TFCP2L1 (Transcription factor CP2-like protein 1), Homo sapiens

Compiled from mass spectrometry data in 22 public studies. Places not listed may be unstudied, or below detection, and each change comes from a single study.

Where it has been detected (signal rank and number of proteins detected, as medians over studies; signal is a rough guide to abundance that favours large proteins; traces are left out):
• nasal mucosa	#2000 of 4000 (1 study)
• naive pluripotent stem cells	#2900 of 4300 (1 study)
• renal proximal tubular epithelial cells	#4200 of 7500 (1 study)
• renal proximal tubular epithelial cells (Homo sapiens with BK polyomavirus)	#4200 of 7500 (1 study)
• NCI-H660 cells	#5400 of 9500 (1 study)
• trophectoderm-like cells	#5400 of 8600 (1 study)
• cultured breast cell line	#4800 of 6900 (1 study)
• MDA-MB-468 cells	#6000 of 11000 (1 study)
• skin organoid epidermis	#4900 of 7100 (1 study)
• iPSC-derived cardiomyocytes	#6300 of 11000 (1 study)

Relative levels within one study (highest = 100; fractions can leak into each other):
• HCC1143 cells 100, HCC38 cells 83, SUM149PT cells 46, BT-20 cells 29, down to MCF7 cells 11
• HCC2157 cells 100, MDA-MB-468 cells 88, HCC1599 cells 49, HCC1937 cells 31, down to MDA-MB-453 cells 18
• induced pluripotent stem cells 100

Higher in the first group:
• large cell neuroendocrine carcinoma vs adenocarcinoma, in early-stage non-small cell lung cancer tumours: 1.6x (n=10)
• IGF1 supplementation vs none, day 7 of differentiation, in primary human myotubes differentiated in culture from skeletal muscle myoblasts in serum-free medium: 1.5x (n=4)
• day 10 vs day 1 of differentiation, without IGF1, in primary human myotubes differentiated in culture from skeletal muscle myoblasts in serum-free medium: quantified only in -IGF1 day 10 (n=4)
• KSFM vs MEM culture medium in RWPE-1 cells, in human RWPE-1 benign prostate epithelial cells: 6.4x (n=3)
• etoposide-resistant WERI-ETOR vs parental WERI-RB1, in human WERI-RB1 retinoblastoma cells: 1.9x (n=5)

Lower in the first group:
• 22Rv1 prostate cancer cells vs benign RWPE-1 cells, both in MEM, in human 22Rv1 prostate cancer cells vs human RWPE-1 benign prostate epithelial cells: quantified only in RWPE-1 MEM (n=3)
• ancestral SARS-CoV-2 (3 days) vs UV-inactivated ancestral virus, in human Calu-3 lung adenocarcinoma cells: 1.6x (n=3)
• ancestral SARS-CoV-2 (3 days) vs not infected, in human Calu-3 lung adenocarcinoma cells: 1.7x (n=3)
• alpha variant SARS-CoV-2 (3 days) vs not infected, in human Calu-3 lung adenocarcinoma cells: 1.8x (n=3)
• CB039 (24 h) vs DMSO, in human HCT-116 colon cancer cells: 1.9x (n=4)
• KRAS G13D vs wild-type KRAS expression, in human HEK293 Flp-In T-REx cells with tetracycline-induced KRAS-APEX2 fusion: 1.5x (n=3)
• miR-34a vs negative control siRNA, in human HEK293T cells: 1.8x (n=5)
• abasic-modified miR-34a vs negative control siRNA, in human HEK293T cells: 1.7x (n=5)
• LNCaP prostate cancer cells vs benign RWPE-1 cells, both in MEM, in human LNCaP prostate cancer cells vs human RWPE-1 benign prostate epithelial cells: quantified only in RWPE-1 MEM (n=3)
• squamous cell carcinoma vs adenocarcinoma, in early-stage non-small cell lung cancer tumours: 1.4x (n=32)
• CD44 siRNA knockdown vs control, in human MDA-MB-468 breast cancer cells: 1.4x (n=3)
• PC3 prostate cancer cells vs benign RWPE-1 cells, both in MEM, in human PC3 prostate cancer cells vs human RWPE-1 benign prostate epithelial cells: quantified only in RWPE-1 MEM (n=3)
• hypoxia vs normoxia, both at pH 6.4, in human SW1222 colorectal cancer cells: 2x (n=3)

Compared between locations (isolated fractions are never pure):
• HUVECs vs iPSCs, in Homo sapiens: quantified only in iPSC (n=3)